BcDNA:RH09070 – RH09070p, Drosophila melanogaster

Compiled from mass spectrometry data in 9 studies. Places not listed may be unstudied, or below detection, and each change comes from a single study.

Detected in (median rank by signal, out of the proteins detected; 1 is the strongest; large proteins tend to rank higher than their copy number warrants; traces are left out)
* testis  no. 590 of 5700 (1 study)
* head  no. 700 of 5100 (2 studies, 640 to 760)
* whole body  no. 840 of 4300 (2 studies, 810 to 880)
* larva  no. 1400 of 5100 (2 studies, 560 to 2200)
* prepupa  no. 1600 of 6900 (1 study)
* male accessory gland  no. 860 of 1500 (1 study)
* embryo  no. 1100 of 1600 (1 study)

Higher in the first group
* salm knockdown vs wild type, in indirect flight muscles of adult Drosophila melanogaster: 1.6× (n=2)

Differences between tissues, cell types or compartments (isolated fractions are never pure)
* jump muscle vs flight muscle, in Drosophila melanogaster: 1.7× lower (n=2)